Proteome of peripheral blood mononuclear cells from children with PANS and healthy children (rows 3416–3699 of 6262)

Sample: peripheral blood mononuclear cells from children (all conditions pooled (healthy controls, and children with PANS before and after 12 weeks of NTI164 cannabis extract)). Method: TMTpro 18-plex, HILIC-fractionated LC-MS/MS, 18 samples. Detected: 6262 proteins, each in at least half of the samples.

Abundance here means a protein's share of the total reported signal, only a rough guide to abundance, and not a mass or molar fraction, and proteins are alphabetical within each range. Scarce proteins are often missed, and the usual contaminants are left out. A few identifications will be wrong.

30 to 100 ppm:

| gene name | protein id | protein name |
| --- | --- | --- |
| A1BG | P04217 | Alpha-1B-glycoprotein |
| AAMDC | Q9H7C9 | Mth938 domain-containing protein |
| ABHD12 | Q8N2K0 | Lysophosphatidylserine lipase ABHD12 |
| ABI3 | Q9P2A4 | ABI gene family member 3 |
| ACOT8 | O14734 | Acyl-coenzyme A thioesterase 8 |
| ACP2 | P11117 | Lysosomal acid phosphatase |
| ACY1 | Q03154 | Aminoacylase-1 |
| ADI1 | Q9BV57 | Acireductone dioxygenase |
| ADPRH | P54922 | ADP-ribosylhydrolase ARH1 |
| ALG5 | A0A7P0T882 | Dolichyl-phosphate beta-glucosyltransferase |
| APOL1 | O14791 | Apolipoprotein L1 |
| APOL3 | O95236 | Apolipoprotein L3 |
| ARHGAP21 | Q5T5U3 | Rho GTPase-activating protein 21 |
| ARHGAP26 | Q9UNA1 | Rho GTPase-activating protein 26 |
| ARL2 | P36404 | ADP-ribosylation factor-like protein 2 |
| ARMC1 | Q9NVT9 | Armadillo repeat-containing protein 1 |
| ASCC1 | Q8N9N2 | Activating signal cointegrator 1 complex subunit 1 |
| ATG16L1 | Q676U5 | Autophagy-related protein 16-1 |
| B3GAT3 | O94766 | Galactosylgalactosylxylosylprotein 3-beta-glucuronosyltransferase 3 |
| BABAM2 | Q9NXR7 | BRISC and BRCA1-A complex member 2 |
| BAG1 | Q99933 | BAG family molecular chaperone regulator 1 |
| BCCIP | Q9P287 | BRCA2 and CDKN1A-interacting protein |
| BCL10 | O95999 | B-cell lymphoma/leukemia 10 |
| BDH1 | Q02338 | D-beta-hydroxybutyrate dehydrogenase, mitochondrial |
| BECN1 | Q14457 | Beclin-1 |
| BORCS5 | Q969J3 | BLOC-1-related complex subunit 5 |
| BRK1 | Q8WUW1 | Protein BRICK1 |
| BYSL | Q13895 | Bystin |
| CARHSP1 | Q9Y2V2 | Calcium-regulated heat-stable protein 1 |
| CASC3 | O15234 | Protein CASC3 |
| CASP10 | Q92851 | Caspase-10 |
| CCDC86 | Q9H6F5 | Coiled-coil domain-containing protein 86 |
| CD2BP2 | O95400 | CD2 antigen cytoplasmic tail-binding protein 2 |
| CD82 | P27701 | CD82 antigen |
| CD99L2 | Q8TCZ2 | CD99 antigen-like protein 2 |
| CDK5 | Q00535 | Cyclin-dependent kinase 5 |
| CEBPB | P17676 | CCAAT/enhancer-binding protein beta |
| CEP350 | Q5VT06 | Centrosome-associated protein 350 |
| CFAP20 | Q9Y6A4 | Cilia- and flagella-associated protein 20 |
| CHM | P24386 | Rab proteins geranylgeranyltransferase component A 1 |
| CLEC16A | Q2KHT3 | Protein CLEC16A |
| CLIC3 | O95833 | Chloride intracellular channel protein 3 |
| CLYBL | Q8N0X4 | Citramalyl-CoA lyase, mitochondrial |
| CNK3/IPCEF1/IPCEF1 | G9CGD6 | CNK3/IPCEF1 fusion protein |
| CNOT10 | Q9H9A5 | CCR4-NOT transcription complex subunit 10 |
| CNOT6L | Q96LI5 | CCR4-NOT transcription complex subunit 6-like |
| COG6 | Q9Y2V7 | Conserved oligomeric Golgi complex subunit 6 |
| COG8 | Q96MW5 | Conserved oligomeric Golgi complex subunit 8 |
| COMMD1 | Q8N668 | COMM domain-containing protein 1 |
| CRK | P46108 | Adapter molecule crk |
| CSNK1D | P48730 | Casein kinase I isoform delta |
| CXXC1 | Q9P0U4 | CXXC-type zinc finger protein 1 |
| CYRIA | Q9H0Q0 | CYFIP-related Rac1 interactor A |
| DAP3 | P51398 | Small ribosomal subunit protein mS29 |
| DCAF1 | Q9Y4B6 | DDB1- and CUL4-associated factor 1 |
| DCP1A | Q9NPI6 | mRNA-decapping enzyme 1A |
| DDB2 | Q92466 | DNA damage-binding protein 2 |
| DDX20 | Q9UHI6 | Probable ATP-dependent RNA helicase DDX20 |
| DDX39B | Q13838 | Spliceosome RNA helicase DDX39B |
| DENND4B | O75064 | DENN domain-containing protein 4B |
| DFFA | O00273 | DNA fragmentation factor subunit alpha |
| DIS3L2 | Q8IYB7 | DIS3-like exonuclease 2 |
| DMAC2L | Q99766 | ATP synthase subunit s, mitochondrial |
| DNAJC17 | Q9NVM6 | DnaJ homolog subfamily C member 17 |
| DNAJC5 | Q9H3Z4 | DnaJ homolog subfamily C member 5 |
| DR1 | Q01658 | Protein Dr1 |
| DSN1 | Q9H410 | Kinetochore-associated protein DSN1 homolog |
| DST | Q03001 | Dystonin |
| DUS3L | Q96G46 | tRNA-dihydrouridine(47) synthase [NAD(P)(+)]-like |
| ELMOD2 | Q8IZ81 | ELMO domain-containing protein 2 |
| ELP2 | Q6IA86 | Elongator complex protein 2 |
| EMB | Q6PCB8 | Embigin |
| EMC10 | Q5UCC4 | ER membrane protein complex subunit 10 |
| EXOSC3 | Q9NQT5 | Exosome complex component RRP40 |
| EXOSC8 | Q96B26 | Exosome complex component RRP43 |
| FAHD1 | Q6P587 | Oxaloacetate tautomerase FAHD1, mitochondrial |
| FAM120B | Q96EK7 | Constitutive coactivator of peroxisome proliferator-activated receptor gamma |
| FCHO1 | O14526 | F-BAR domain only protein 1 |
| FHL3 | Q13643 | Four and a half LIM domains protein 3 |
| FLNC | Q14315 | Filamin-C |
| FOXK1 | P85037 | Forkhead box protein K1 |
| FTH1 | P02794 | Ferritin heavy chain |
| FYTTD1 | Q96QD9 | UAP56-interacting factor |
| GABPA | Q06546 | GA-binding protein alpha chain |
| GDAP1 | Q8TB36 | Ganglioside-induced differentiation-associated protein 1 |
| GET4 | Q7L5D6 | Golgi to ER traffic protein 4 homolog |
| GNG5 | P63218 | Guanine nucleotide-binding protein G(I)/G(S)/G(O) subunit gamma-5 |
| GOLPH3L | Q9H4A5 | Golgi phosphoprotein 3-like |
| GPR89A/GPR89B | B7ZAQ6 | Golgi pH regulator A |
| GPRIN3 | Q6ZVF9 | G protein-regulated inducer of neurite outgrowth 3 |
| GSTZ1 | O43708 | Maleylacetoacetate isomerase |
| GTF3C5 | Q9Y5Q8 | General transcription factor 3C polypeptide 5 |
| HAGH | Q16775 | Hydroxyacylglutathione hydrolase, mitochondrial |
| HDHD5 | Q9BXW7 | Haloacid dehalogenase-like hydrolase domain-containing 5 |
| HECTD4 | Q9Y4D8 | Probable E3 ubiquitin-protein ligase HECTD4 |
| HEXIM1 | O94992 | Protein HEXIM1 |
| HIF1AN | Q9NWT6 | Hypoxia-inducible factor 1-alpha inhibitor |
| HLA-DQA1 | P01909 | HLA class II histocompatibility antigen, DQ alpha 1 chain |
| HMGB3 | O15347 | High mobility group protein B3 |
| HNRNPLL | Q8WVV9 | Heterogeneous nuclear ribonucleoprotein L-like |
| HSDL1 | Q3SXM5 | Inactive hydroxysteroid dehydrogenase-like protein 1 |
| IDH3G | P51553 | Isocitrate dehydrogenase [NAD] subunit gamma, mitochondrial |
| IFIT1 | P09914 | Antiviral innate immune response effector IFIT1 |
| IGSF8 | Q969P0 | Immunoglobulin superfamily member 8 |
| IL18 | Q14116 | Interleukin-18 |
| INTS10 | Q9NVR2 | Integrator complex subunit 10 |
| IRF2BP2 | Q7Z5L9 | Interferon regulatory factor 2-binding protein 2 |
| IRF3 | Q14653 | Interferon regulatory factor 3 |
| IRF8 | Q02556 | Interferon regulatory factor 8 |
| ISG20 | Q96AZ6 | Interferon-stimulated gene 20 kDa protein |
| ISYNA1 | Q9NPH2 | Inositol-3-phosphate synthase 1 |
| KAT8 | Q9H7Z6 | Histone acetyltransferase KAT8 |
| KBTBD11 | O94819 | Kelch repeat and BTB domain-containing protein 11 |
| KCMF1 | Q9P0J7 | E3 ubiquitin-protein ligase KCMF1 |
| KPNA4 | O00629 | Importin subunit alpha-3 |
| KPNA6 | O60684 | Importin subunit alpha-7 |
| LAGE3 | Q14657 | EKC/KEOPS complex subunit LAGE3 |
| LAMA4 | Q16363 | Laminin subunit alpha-4 |
| LAMP2 | P13473 | Lysosome-associated membrane glycoprotein 2 |
| LARS2 | Q15031 | Leucine--tRNA ligase, mitochondrial |
| LEO1 | Q8WVC0 | RNA polymerase-associated protein LEO1 |
| LILRB1 | Q8NHL6 | Leukocyte immunoglobulin-like receptor subfamily B member 1 |
| LXN | Q9BS40 | Latexin |
| LYSMD2 | Q8IV50 | LysM and putative peptidoglycan-binding domain-containing protein 2 |
| LYST | Q99698 | Lysosomal-trafficking regulator |
| MALT1 | Q9UDY8 | Mucosa-associated lymphoid tissue lymphoma translocation protein 1 |
| MAN2A2 | P49641 | Alpha-mannosidase 2x |
| MAP3K3 | Q99759 | Mitogen-activated protein kinase kinase kinase 3 |
| MAP7D1 | Q3KQU3 | MAP7 domain-containing protein 1 |
| MCEE | Q96PE7 | Methylmalonyl-CoA epimerase, mitochondrial |
| MDM1 | Q8TC05 | Nuclear protein MDM1 |
| METTL16 | Q86W50 | RNA N(6)-adenosine-methyltransferase METTL16 |
| METTL26 | Q96S19 | Methyltransferase-like 26 |
| Mgu | P10746 | Uroporphyrinogen-III synthase |
| MICAL3 | Q7RTP6 | [F-actin]-monooxygenase MICAL3 |
| MIF4GD | A9UHW6 | MIF4G domain-containing protein |
| MLC1 | Q15049 | Membrane protein MLC1 |
| MMP8 | P22894 | Neutrophil collagenase |
| MOB3C | Q70IA8 | MOB kinase activator 3C |
| MPHOSPH8 | Q99549 | M-phase phosphoprotein 8 |
| MPP7 | Q5T2T1 | MAGUK p55 subfamily member 7 |
| MRI1 | Q9BV20 | Methylthioribose-1-phosphate isomerase |
| MRPL12 | P52815 | Large ribosomal subunit protein bL12m |
| MRPL13 | Q9BYD1 | Large ribosomal subunit protein uL13m |
| MRPL43 | Q8N983 | Large ribosomal subunit protein mL43 |
| MRPL58 | Q14197 | Large ribosomal subunit protein mL62 |
| MRPS7 | Q9Y2R9 | Small ribosomal subunit protein uS7m |
| MTIF2 | P46199 | Translation initiation factor IF-2, mitochondrial |
| MTMR6 | Q9Y217 | Phosphatidylinositol-3,5-bisphosphate 3-phosphatase MTMR6 |
| MYADM | Q96S97 | Myeloid-associated differentiation marker |
| NAA25 | Q14CX7 | N-alpha-acetyltransferase 25, NatB auxiliary subunit |
| NADSYN1 | Q6IA69 | Glutamine-dependent NAD(+) synthetase |
| NCAPH | Q15003 | Condensin complex subunit 2 |
| NDUFB6 | O95139 | NADH dehydrogenase [ubiquinone] 1 beta subcomplex subunit 6 |
| NDUFB9 | Q9Y6M9 | NADH dehydrogenase [ubiquinone] 1 beta subcomplex subunit 9 |
| NELFCD | Q8IXH7 | Negative elongation factor C/D |
| NFKBIE | O00221 | NF-kappa-B inhibitor epsilon |
| NHP2 | Q9NX24 | H/ACA ribonucleoprotein complex subunit 2 |
| NIPSNAP2 | O75323 | Protein NipSnap homolog 2 |
| NMRAL1 | Q9HBL8 | NmrA-like family domain-containing protein 1 |
| NOC3L | Q8WTT2 | Nucleolar complex protein 3 homolog |
| NOL6 | Q9H6R4 | Nucleolar protein 6 |
| NR3C1 | P04150 | Glucocorticoid receptor |
| NSD3 | Q9BZ95 | Histone-lysine N-methyltransferase NSD3 |
| NSL1 | Q96IY1 | Kinetochore-associated protein NSL1 homolog |
| NUDT16 | Q96DE0 | U8 snoRNA-decapping enzyme |
| NUDT4/NUDT4B | Q9NZJ9 | Diphosphoinositol polyphosphate phosphohydrolase 2 |
| NUP85 | Q9BW27 | Nuclear pore complex protein Nup85 |
| PAK1IP1 | Q9NWT1 | p21-activated protein kinase-interacting protein 1 |
| PATL1 | Q86TB9 | Protein PAT1 homolog 1 |
| PDLIM2 | Q96JY6 | PDZ and LIM domain protein 2 |
| PDXP | Q96GD0 | Chronophin |
| PEA15 | Q15121 | Astrocytic phosphoprotein PEA-15 |
| PELP1 | Q8IZL8 | Proline-, glutamic acid- and leucine-rich protein 1 |
| PGK2 | P07205 | Phosphoglycerate kinase 2 |
| PHF1 | O43189 | PHD finger protein 1 |
| PHF14 | O94880 | PHD finger protein 14 |
| PHKA2 | P46019 | Phosphorylase b kinase regulatory subunit alpha, liver isoform |
| PHRF1 | Q9P1Y6 | PHD and RING finger domain-containing protein 1 |
| PI4K2A | Q9BTU6 | Phosphatidylinositol 4-kinase type 2-alpha |
| PIGK | Q92643 | GPI-anchor transamidase |
| PIGS | Q96S52 | GPI-anchor transamidase component PIGS |
| PNISR | Q8TF01 | Arginine/serine-rich protein PNISR |
| POLD1 | P28340 | DNA polymerase delta catalytic subunit |
| POP1 | Q99575 | Ribonucleases P/MRP protein subunit POP1 |
| PPBP | P02775 | Platelet basic protein |
| PPIE | Q9UNP9 | Peptidyl-prolyl cis-trans isomerase E |
| PPM1L | Q5SGD2 | Protein phosphatase 1L |
| PPP1R3E | Q9H7J1 | Protein phosphatase 1 regulatory subunit 3E |
| PPP2R1B | P30154 | Serine/threonine-protein phosphatase 2A 65 kDa regulatory subunit A beta isoform |
| PQBP1 | O60828 | Polyglutamine-binding protein 1 |
| PRCC | Q92733 | Proline-rich protein PRCC |
| PROSER2 | Q86WR7 | Proline and serine-rich protein 2 |
| PRPSAP1 | Q14558 | Phosphoribosyl pyrophosphate synthase-associated protein 1 |
| PRTN3 | P24158 | Myeloblastin |
| PUM1 | Q14671 | Pumilio homolog 1 |
| PWP1 | Q13610 | Periodic tryptophan protein 1 homolog |
| RAB11FIP3 | O75154 | Rab11 family-interacting protein 3 |
| RAB21 | Q9UL25 | Ras-related protein Rab-21 |
| RAD23A | P54725 | UV excision repair protein RAD23 homolog A |
| RALGAPA1 | Q6GYQ0 | Ral GTPase-activating protein subunit alpha-1 |
| RCL1 | Q9Y2P8 | RNA 3'-terminal phosphate cyclase-like protein |
| RETREG3 | Q86VR2 | Reticulophagy regulator 3 |
| RFC1 | P35251 | Replication factor C subunit 1 |
| RGS19 | P49795 | Regulator of G-protein signaling 19 |
| RICTOR | Q6R327 | Rapamycin-insensitive companion of mTOR |
| RIT1 | Q92963 | GTP-binding protein Rit1 |
| RNPS1 | Q15287 | RNA-binding protein with serine-rich domain 1 |
| RPA3 | P35244 | Replication protein A 14 kDa subunit |
| RPL29 | P47914 | Large ribosomal subunit protein eL29 |
| RPL38 | P63173 | Large ribosomal subunit protein eL38 |
| RPS4Y1 | P22090 | Small ribosomal subunit protein eS4, Y isoform 1 |
| RPS6KB1 | P23443 | Ribosomal protein S6 kinase beta-1 |
| RPTOR | Q8N122 | Regulatory-associated protein of mTOR |
| RRAS2 | P62070 | Ras-related protein R-Ras2 |
| RRM1 | P23921 | Ribonucleoside-diphosphate reductase large subunit |
| RSRC1 | Q96IZ7 | Serine/Arginine-related protein 53 |
| SAP30L | Q9HAJ7 | Histone deacetylase complex subunit SAP30L |
| SCAMP1 | O15126 | Secretory carrier-associated membrane protein 1 |
| SDCBP | O00560 | Syntenin-1 |
| SDR39U1 | Q9NRG7 | Epimerase family protein SDR39U1 |
| SEC61B | P60468 | Protein transport protein Sec61 subunit beta |
| SERPINF2 | P08697 | Alpha-2-antiplasmin |
| SETX | Q7Z333 | Probable helicase senataxin |
| SGPL1 | O95470 | Sphingosine-1-phosphate lyase 1 |
| SLC25A22 | Q9H936 | Mitochondrial glutamate carrier 1 |
| SLC38A10 | Q9HBR0 | Solute carrier family 38 member 10 |
| SMAD2 | Q15796 | Mothers against decapentaplegic homolog 2 |
| SMC5 | Q8IY18 | Structural maintenance of chromosomes protein 5 |
| SMG8 | Q8ND04 | Nonsense-mediated mRNA decay factor SMG8 |
| SMPD4 | Q9NXE4 | Sphingomyelin phosphodiesterase 4 |
| SMYD5 | Q6GMV2 | Protein-lysine N-trimethyltransferase SMYD5 |
| SP4 | Q02446 | Transcription factor Sp4 |
| SPN | P16150 | Leukosialin |
| SREK1 | Q8WXA9 | Splicing regulatory glutamine/lysine-rich protein 1 |
| SRSF11 | Q05519 | Serine/arginine-rich splicing factor 11 |
| STAU1 | O95793 | Double-stranded RNA-binding protein Staufen homolog 1 |
| STUB1 | Q9UNE7 | E3 ubiquitin-protein ligase CHIP |
| STX8 | Q9UNK0 | Syntaxin-8 |
| SUB1 | P53999 | Activated RNA polymerase II transcriptional coactivator p15 |
| SURF1 | Q15526 | Surfeit locus protein 1 |
| SYF2 | O95926 | Pre-mRNA-splicing factor SYF2 |
| TAF5 | Q15542 | Transcription initiation factor TFIID subunit 5 |
| TANK | Q92844 | TRAF family member-associated NF-kappa-B activator |
| TAPBP | O15533 | Tapasin |
| TAPT1 | Q6NXT6 | Transmembrane anterior posterior transformation protein 1 homolog |
| TBC1D2B | Q9UPU7 | TBC1 domain family member 2B |
| TCEAL3/TCEAL6/TCEAL5 | Q969E4 | Transcription elongation factor A protein-like 3 |
| TEC | P42680 | Tyrosine-protein kinase Tec |
| TFCP2 | Q12800 | Alpha-globin transcription factor CP2 |
| TFIP11 | Q9UBB9 | Tuftelin-interacting protein 11 |
| TGFBI | Q15582 | Transforming growth factor-beta-induced protein ig-h3 |
| TGFBRAP1 | Q8WUH2 | Transforming growth factor-beta receptor-associated protein 1 |
| THOC6 | Q86W42 | THO complex subunit 6 |
| TIA1 | P31483 | Cytotoxic granule associated RNA binding protein TIA1 |
| TMED5 | Q9Y3A6 | Transmembrane emp24 domain-containing protein 5 |
| TMEM11 | P17152 | Transmembrane protein 11, mitochondrial |
| TMEM126A | Q9H061 | Transmembrane protein 126A |
| TMX2 | Q9Y320 | Thioredoxin-related transmembrane protein 2 |
| TOM1L2 | Q6ZVM7 | TOM1-like protein 2 |
| TOMM20 | Q15388 | Mitochondrial import receptor subunit TOM20 homolog |
| TOMM22 | Q9NS69 | Mitochondrial import receptor subunit TOM22 homolog |
| TOX4/TOX3 | O94842 | TOX high mobility group box family member 4 |
| TRABD | Q9H4I3 | TraB domain-containing protein |
| TRAPPC10 | P48553 | Trafficking protein particle complex subunit 10 |
| TRIM65 | Q6PJ69 | E3 ubiquitin-protein ligase TRIM65 |
| TRIOBP | Q9H2D6 | TRIO and F-actin-binding protein |
| TWF1 | Q12792 | Twinfilin-1 |
| UBE2F | Q969M7 | NEDD8-conjugating enzyme UBE2F |
| UBE2V2 | Q15819 | Ubiquitin-conjugating enzyme E2 variant 2 |
| UBL4A | P11441 | Ubiquitin-like protein 4A |
| USF1 | P22415 | Upstream stimulatory factor 1 |
| UTP15 | Q8TED0 | U3 small nucleolar RNA-associated protein 15 homolog |
| UTP4 | Q969X6 | U3 small nucleolar RNA-associated protein 4 homolog |
| VTI1B | Q9UEU0 | Vesicle transport through interaction with t-SNAREs homolog 1B |
| WDR43 | Q15061 | WD repeat-containing protein 43 |
| WDR45 | G8JLI5 | WD repeat domain phosphoinositide-interacting protein 4 |
| WRNIP1 | Q96S55 | ATPase WRNIP1 |
| YARS2 | Q9Y2Z4 | Tyrosine--tRNA ligase, mitochondrial |
| YES1 | P07947 | Tyrosine-protein kinase Yes |
| ZFX/ZFY | P17010 | Zinc finger X-chromosomal protein |
| ZMYND11 | Q15326 | Zinc finger MYND domain-containing protein 11 |
| ZNF22 | P17026 | Zinc finger protein 22 |
| ZNF318 | Q5VUA4 | Zinc finger protein 318 |